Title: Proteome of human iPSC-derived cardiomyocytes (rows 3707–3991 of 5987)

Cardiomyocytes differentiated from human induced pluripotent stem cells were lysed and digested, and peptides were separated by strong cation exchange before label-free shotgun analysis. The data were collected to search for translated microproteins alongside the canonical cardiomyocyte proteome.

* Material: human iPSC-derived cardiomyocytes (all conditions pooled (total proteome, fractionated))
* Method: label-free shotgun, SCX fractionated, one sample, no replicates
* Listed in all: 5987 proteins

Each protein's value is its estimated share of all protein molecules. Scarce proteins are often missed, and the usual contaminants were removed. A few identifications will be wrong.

gene,protein name,share (ppm)
NCEH1,Neutral cholesterol ester hydrolase 1,5.6
CTDSPL2,CTD small phosphatase-like protein 2,5.6
TSC22D1,TSC22 domain family protein 1,5.6
CADPS,Calcium-dependent secretion activator 1,5.6
TMEM161A,Transmembrane protein 161A,5.6
P3H1,Prolyl 3-hydroxylase 1,5.6
CD2AP,CD2-associated protein,5.6
POLG2,DNA polymerase subunit gamma-2,5.6
NRF1,Nuclear respiratory factor 1,5.6
RRP1B,Ribosomal RNA processing protein 1 homolog B,5.6
TNKS1BP1,182 kDa tankyrase-1-binding protein,5.6
NLRX1,NLR family member X1,5.6
ANKRD62,Ankyrin repeat domain-containing protein 62,5.5
ITPRIP,"Inositol 1,4,5-trisphosphate receptor-interacting protein",5.5
LEPROT,Leptin receptor gene-related protein,5.5
QRSL1,"Glutamyl-tRNA(Gln) amidotransferase subunit A, mitochondrial",5.5
RAB3GAP1,Rab3 GTPase-activating protein catalytic subunit,5.5
ZNF532,Zinc finger protein 532,5.5
THNSL1,Threonine synthase-like 1,5.5
GRWD1,Glutamate-rich WD repeat-containing protein 1,5.5
GRM1,Metabotropic glutamate receptor 1,5.5
CNTNAP1,Contactin-associated protein 1,5.5
UTP3,Something about silencing protein 10,5.5
CD28,T-cell-specific surface glycoprotein CD28,5.5
FDX2,"Ferredoxin-2, mitochondrial",5.5
SAMHD1,Deoxynucleoside triphosphate triphosphohydrolase SAMHD1,5.5
XPR1,Solute carrier family 53 member 1,5.5
MICU2,"Calcium uptake protein 2, mitochondrial",5.5
VLDLR,Very low-density lipoprotein receptor,5.5
UBLCP1,Ubiquitin-like domain-containing CTD phosphatase 1,5.5
MMAA,"Methylmalonic aciduria type A protein, mitochondrial",5.5
ADCY3,adenylate cyclase,5.5
CDK11B/CDK11A,Cyclin-dependent kinase 11B,5.5
HDAC4,Histone deacetylase 4,5.5
STK24,Serine/threonine-protein kinase 24,5.4
ZNF185,Zinc finger protein 185,5.4
MGAT5,"Alpha-1,6-mannosylglycoprotein 6-beta-N-acetylglucosaminyltransferase A",5.4
UBL4A,Ubiquitin-like protein 4A,5.4
FNDC3B,Fibronectin type III domain-containing protein 3B,5.4
UQCC4,Ubiquinol-cytochrome c reductase complex assembly factor 4,5.4
STK3,Serine/threonine-protein kinase 3,5.4
WDR33,pre-mRNA 3' end processing protein WDR33,5.4
EXOSC8,Exosome complex component RRP43,5.4
ABCC1,Multidrug resistance-associated protein 1,5.4
CAMKK1,Calcium/calmodulin-dependent protein kinase kinase 1,5.4
RIC8A,Chaperone Ric-8A,5.4
WDR36,WD repeat-containing protein 36,5.4
PPM1D,Protein phosphatase 1D,5.4
HSD17B7,3-keto-steroid reductase/17-beta-hydroxysteroid dehydrogenase 7,5.4
PARD6B,Partitioning defective 6 homolog beta,5.4
PWP1,Periodic tryptophan protein 1 homolog,5.3
CDO1,Cysteine dioxygenase type 1,5.3
LGALS8,Galectin-8,5.3
SIPA1L2,Signal-induced proliferation-associated 1-like protein 2,5.3
ZMYM2,Zinc finger MYM-type protein 2,5.3
TAF10,Transcription initiation factor TFIID subunit 10,5.3
RBM34,RNA-binding protein 34,5.3
TRMU,Mitochondrial tRNA-specific 2-thiouridylase 1,5.3
OGDHL,"2-oxoglutarate dehydrogenase-like, mitochondrial",5.3
RFC3,Replication factor C subunit 3,5.3
GTPBP2,GTP-binding protein 2,5.3
IGBP1,Immunoglobulin-binding protein 1,5.3
NAA25,"N-alpha-acetyltransferase 25, NatB auxiliary subunit",5.3
ZSCAN18,Zinc finger and SCAN domain-containing protein 18,5.3
UBE2L6,Ubiquitin/ISG15-conjugating enzyme E2 L6,5.3
ACOT11,Acyl-coenzyme A thioesterase 11,5.3
CDH11,Cadherin-11,5.3
ASCC2,Activating signal cointegrator 1 complex subunit 2,5.3
SAP30BP,SAP30-binding protein,5.3
PPCS,Phosphopantothenate--cysteine ligase,5.2
ANO1,Anoctamin-1,5.2
PNMA8B,Paraneoplastic antigen-like protein 8B,5.2
FCGBP,IgGFc-binding protein,5.2
ARFGAP1,ADP-ribosylation factor GTPase-activating protein 1,5.2
NME6,Nucleoside diphosphate kinase 6,5.2
GZMB,Granzyme B,5.2
HPS5,BLOC-2 complex member HPS5,5.2
AGRN,Agrin,5.2
ZHX3,Zinc fingers and homeoboxes 3,5.2
CCNT2,Cyclin-T2,5.2
NELFCD,Negative elongation factor C/D,5.2
SPAG9,C-Jun-amino-terminal kinase-interacting protein 4,5.2
ERLEC1,Endoplasmic reticulum lectin 1,5.2
GDPD1,Lysophospholipase D GDPD1,5.2
WAC,WW domain-containing adapter protein with coiled-coil,5.1
ARHGEF2,Rho guanine nucleotide exchange factor 2,5.1
WASHC2A,WASH complex subunit 2A,5.1
MRTO4,mRNA turnover protein 4 homolog,5.1
PLOD2,"Procollagen-lysine,2-oxoglutarate 5-dioxygenase 2",5.1
NRDC,Nardilysin,5.1
COQ3,"Ubiquinone biosynthesis O-methyltransferase, mitochondrial",5.1
TERF2IP,Telomeric repeat-binding factor 2-interacting protein 1,5.1
MGME1,Mitochondrial genome maintenance exonuclease 1,5.1
MBOAT2,Membrane-bound glycerophospholipid O-acyltransferase 2,5.1
OCC1,Overexpressed in colon carcinoma 1 protein,5.1
ITGB5,Integrin beta-5,5.1
ME3,"NADP-dependent malic enzyme, mitochondrial",5.1
STOM,Stomatin,5.1
MYPN,Myopalladin,5.1
THG1L,Probable tRNA(His) guanylyltransferase,5.1
SMC4,Structural maintenance of chromosomes protein 4,5.1
PPP1R21,Protein phosphatase 1 regulatory subunit 21,5.1
ABCA5,Cholesterol transporter ABCA5,5.1
SETD2,Histone-lysine N-methyltransferase SETD2,5
ALDH1A2,Retinal dehydrogenase 2,5
RCC1L,RCC1-like G exchanging factor-like protein,5
BPTF,Nucleosome-remodeling factor subunit BPTF,5
CWF19L1,CWF19-like protein 1,5
RCOR3,REST corepressor 3,5
PRSS23,Serine protease 23,5
PDPK1/PDPK2P,3-phosphoinositide-dependent protein kinase 1,5
CNOT6L,CCR4-NOT transcription complex subunit 6-like,5
ATP2C1,Calcium-transporting ATPase type 2C member 1,5
WDR44,WD repeat-containing protein 44,5
PDLIM7,PDZ and LIM domain protein 7,5
UBE4A,Ubiquitin conjugation factor E4 A,5
CNOT11,CCR4-NOT transcription complex subunit 11,5
DNPH1,5-hydroxymethyl-dUMP N-hydrolase,5
ESCO2,N-acetyltransferase ESCO2,5
RNF214,RING finger protein 214,5
VPS37A,Vacuolar protein sorting-associated protein 37A,5
KLHL22,Kelch-like protein 22,5
LIFR,Leukemia inhibitory factor receptor,5
AP1S2,AP-1 complex subunit sigma-2,5
EXOC2,Exocyst complex component 2,5
AIDA,"Axin interactor, dorsalization-associated protein",5
WNK1,Serine/threonine-protein kinase WNK1,4.9
CRK,Adapter molecule crk,4.9
KIF3B,Kinesin-like protein KIF3B,4.9
VPS16,Vacuolar protein sorting-associated protein 16 homolog,4.9
SCLY,Selenocysteine lyase,4.9
PDXDC1,Pyridoxal-dependent decarboxylase domain-containing protein 1,4.9
LDB1,LIM domain-binding protein 1,4.9
CYP11B2,"Cytochrome P450 11B2, mitochondrial",4.9
PRPF38B,Pre-mRNA-splicing factor 38B,4.9
ROR2,Tyrosine-protein kinase transmembrane receptor ROR2,4.9
TAB2,TGF-beta-activated kinase 1 and MAP3K7-binding protein 2,4.9
RMND5A,E3 ubiquitin-protein transferase RMND5A,4.9
HOOK3,Protein Hook homolog 3,4.9
ZNF572,Zinc finger protein 572,4.9
SDHD,"Succinate dehydrogenase [ubiquinone] cytochrome b small subunit, mitochondrial",4.9
CARD19,Caspase recruitment domain-containing protein 19,4.9
RNF152,E3 ubiquitin-protein ligase RNF152,4.9
PPWD1,Peptidylprolyl isomerase domain and WD repeat-containing protein 1,4.9
PDXP,Chronophin,4.9
RBM28,RNA-binding protein 28,4.8
PARD3B,Partitioning defective 3 homolog B,4.8
COG2,Conserved oligomeric Golgi complex subunit 2,4.8
ELP4,Elongator complex protein 4,4.8
ATP6V1D,V-type proton ATPase subunit D,4.8
NHERF2,Na(+)/H(+) exchange regulatory cofactor NHE-RF2,4.8
LMNTD2,Lamin tail domain-containing protein 2,4.8
STAM2,Signal transducing adapter molecule 2,4.8
CRYZL1,Quinone oxidoreductase-like protein 1,4.8
C2CD6,Cation channel sperm-associated targeting subunit tau,4.8
CCDC121,Coiled-coil domain-containing protein 121,4.8
PAGE2,PAGE family member 2,4.8
DUS4L,tRNA-dihydrouridine(20a/20b) synthase [NAD(P)+]-like,4.8
MYO10,Unconventional myosin-X,4.8
COL7A1,Collagen alpha-1(VII) chain,4.8
UBAC2,Ubiquitin-associated domain-containing protein 2,4.8
EFEMP1,EGF-containing fibulin-like extracellular matrix protein 1,4.8
CGGBP1,CGG triplet repeat-binding protein 1,4.7
KDM3A,Lysine-specific demethylase 3A,4.7
SLC38A10,Solute carrier family 38 member 10,4.7
AP4S1,AP-4 complex subunit sigma-1,4.7
THOC3,THO complex subunit 3,4.7
C5orf63,Glutaredoxin-like protein C5orf63,4.7
MAB21L1,Putative nucleotidyltransferase MAB21L1,4.7
GPSM1,G-protein-signaling modulator 1,4.7
WASF3,Actin-binding protein WASF3,4.7
POLR2L,"DNA-directed RNA polymerases I, II, and III subunit RPABC5",4.7
ADAM29,Disintegrin and metalloproteinase domain-containing protein 29,4.7
DKK3,Dickkopf-related protein 3,4.7
PALS1,Protein PALS1,4.6
CELSR1,Cadherin EGF LAG seven-pass G-type receptor 1,4.6
IRF2BP2,Interferon regulatory factor 2-binding protein 2,4.6
C5orf22,UPF0489 protein C5orf22,4.6
PURG,Purine-rich element-binding protein gamma,4.6
LUZP1,Leucine zipper protein 1,4.6
TMEM259,Membralin,4.6
MYOM2,Myomesin-2,4.6
PPP4R2,Serine/threonine-protein phosphatase 4 regulatory subunit 2,4.6
INTS6L,Integrator complex subunit 6-like,4.6
RHOQ,Rho-related GTP-binding protein RhoQ,4.6
LILRA3,Leukocyte immunoglobulin-like receptor subfamily A member 3,4.6
MIEF1,Mitochondrial dynamics protein MIEF1,4.6
ARK2N,Protein ARK2N,4.6
TRIM24,Transcription intermediary factor 1-alpha,4.6
TBC1D9,TBC1 domain family member 9,4.6
CUL4B,Cullin-4B,4.6
RRP9,U3 small nucleolar RNA-interacting protein 2,4.6
SERINC1,Serine incorporator 1,4.6
AADAT,"Kynurenine/alpha-aminoadipate aminotransferase, mitochondrial",4.6
ATP7A,Copper-transporting ATPase 1,4.6
ARHGEF40,Rho guanine nucleotide exchange factor 40,4.6
HERC4,Probable E3 ubiquitin-protein ligase HERC4,4.6
MEMO1,Protein MEMO1,4.6
NSD3,Histone-lysine N-methyltransferase NSD3,4.6
GUCY1A2,Guanylate cyclase soluble subunit alpha-2,4.5
DECR2,"Peroxisomal 2,4-dienoyl-CoA reductase [(3E)-enoyl-CoA-producing]",4.5
PRKAR1B,cAMP-dependent protein kinase type I-beta regulatory subunit,4.5
BORCS7,BLOC-1-related complex subunit 7,4.5
SHOC2,Leucine-rich repeat protein SHOC-2,4.5
ERMAP,Erythroid membrane-associated protein,4.5
BNIP3,BCL2/adenovirus E1B 19 kDa protein-interacting protein 3,4.5
INF2,Inverted formin-2,4.5
WASHC5,WASH complex subunit 5,4.5
FRMD5,FERM domain-containing protein 5,4.5
PPM1A,Protein phosphatase 1A,4.5
ALKBH7,"Alpha-ketoglutarate-dependent dioxygenase alkB homolog 7, mitochondrial",4.5
COG4,Conserved oligomeric Golgi complex subunit 4,4.5
GPC2,Glypican-2,4.5
ALG6,"Dolichyl pyrophosphate Man9GlcNAc2 alpha-1,3-glucosyltransferase",4.5
MVD,Diphosphomevalonate decarboxylase,4.5
PI4K2A,Phosphatidylinositol 4-kinase type 2-alpha,4.5
UBL7,Ubiquitin-like protein 7,4.5
CCDC93,Coiled-coil domain-containing protein 93,4.5
EPS8L2,Epidermal growth factor receptor kinase substrate 8-like protein 2,4.5
PABIR2,PABIR family member 2,4.5
MCUR1,Mitochondrial calcium uniporter regulator 1,4.5
UCP2/UCP3,Dicarboxylate carrier SLC25A8,4.5
CIAO2A,Cytosolic iron-sulfur assembly component 2A,4.5
MTRF1L,"Peptide chain release factor 1-like, mitochondrial",4.5
GRIPAP1,GRIP1-associated protein 1,4.5
TOX4/TOX3,TOX high mobility group box family member 4,4.4
RSL24D1,Probable ribosome biogenesis protein RLP24,4.4
BMP1,Bone morphogenetic protein 1,4.4
PHF10,PHD finger protein 10,4.4
NISCH,Nischarin,4.4
MRGBP,MRG/MORF4L-binding protein,4.4
ANKMY2,Ankyrin repeat and MYND domain-containing protein 2,4.4
PLEKHA6,Pleckstrin homology domain-containing family A member 6,4.4
MCM3AP,Germinal-center associated nuclear protein,4.4
TDRD6,Tudor domain-containing protein 6,4.4
ERAL1,"GTPase Era, mitochondrial",4.4
DPF2,Zinc finger protein ubi-d4,4.4
HELZ,Probable helicase with zinc finger domain,4.4
TMEM87A,Transmembrane protein 87A,4.4
PICK1,PRKCA-binding protein,4.4
CEBPZ,CCAAT/enhancer-binding protein zeta,4.4
UBXN7,UBX domain-containing protein 7,4.3
MYO1A,Unconventional myosin-Ia,4.3
P2RX6,P2X purinoceptor 6,4.3
MTUS1,Microtubule-associated tumor suppressor 1,4.3
PUS1,Pseudouridylate synthase 1 homolog,4.3
MANBA,Beta-mannosidase,4.3
CCDC22,Coiled-coil domain-containing protein 22,4.3
AK9,Adenylate kinase 9,4.3
APOBEC3H,DNA dC->dU-editing enzyme APOBEC-3H,4.3
DMXL2,DmX-like protein 2,4.3
NACC1,Nucleus accumbens-associated protein 1,4.3
KIF21B,Kinesin-like protein KIF21B,4.3
RPP38,Ribonuclease P protein subunit p38,4.3
GTF3C1,General transcription factor 3C polypeptide 1,4.3
MARK1,Serine/threonine-protein kinase MARK1,4.3
CYTH3,Cytohesin-3,4.3
GGCX,Vitamin K-dependent gamma-carboxylase,4.3
TMEM223,Transmembrane protein 223,4.3
WIPI1,WD repeat domain phosphoinositide-interacting protein 1,4.3
SNX9,Sorting nexin-9,4.3
SFXN2,Sideroflexin-2,4.3
HMBOX1,Homeobox-containing protein 1,4.2
TTC1,Tetratricopeptide repeat protein 1,4.2
DIMT1,Dimethyladenosine transferase,4.2
ASMTL,Probable bifunctional dTTP/UTP pyrophosphatase/methyltransferase protein,4.2
G6PD,Glucose-6-phosphate 1-dehydrogenase,4.2
MRS2,"Magnesium transporter MRS2 homolog, mitochondrial",4.2
PHLDB2,Pleckstrin homology-like domain family B member 2,4.2
ZNF789,Zinc finger protein 789,4.2
ADCY6,Adenylate cyclase type 6,4.2
ALPL,"Alkaline phosphatase, tissue-nonspecific isozyme",4.2
ATP13A3,Polyamine-transporting ATPase 13A3,4.2
CEP164,Centrosomal protein of 164 kDa,4.2
COX11,"Cytochrome c oxidase assembly protein COX11, mitochondrial",4.2
MAN2B1,Lysosomal alpha-mannosidase,4.2
ARMC6,Armadillo repeat-containing protein 6,4.2
ME1,NADP-dependent malic enzyme,4.2
VPS33A,Vacuolar protein sorting-associated protein 33A,4.2
DRG2,Developmentally-regulated GTP-binding protein 2,4.2
APTX,Aprataxin,4.2
WDR48,WD repeat-containing protein 48,4.2
COL11A1,Collagen alpha-1(XI) chain,4.2
PLXNA1,Plexin-A1,4.1
TOP3A,DNA topoisomerase 3-alpha,4.1